**Rattus norvegicus RGD1309104 (Protein RGD1309104)**

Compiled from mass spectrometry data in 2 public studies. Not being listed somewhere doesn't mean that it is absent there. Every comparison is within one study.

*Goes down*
* thapsigargin 200 nM (24 h) vs untreated [rat INS-1E insulinoma cells]: 1.4-fold (n=2)
* palmitate 0.4 mM (24 h) vs untreated [rat INS-1E insulinoma cells]: 1.5-fold (n=2)
* 1 day of differentiation vs undifferentiated myoblasts [membrane-enriched fraction of rat L6 myoblast cell line differentiated into myotubes]: 1.4-fold (n=3)
* 3 days of differentiation vs undifferentiated myoblasts [membrane-enriched fraction of rat L6 myoblast cell line differentiated into myotubes]: 1.8-fold (n=3)
* 7-day myotubes vs undifferentiated myoblasts [membrane-enriched fraction of rat L6 myoblast cell line differentiated into myotubes]: 3.1-fold (n=3)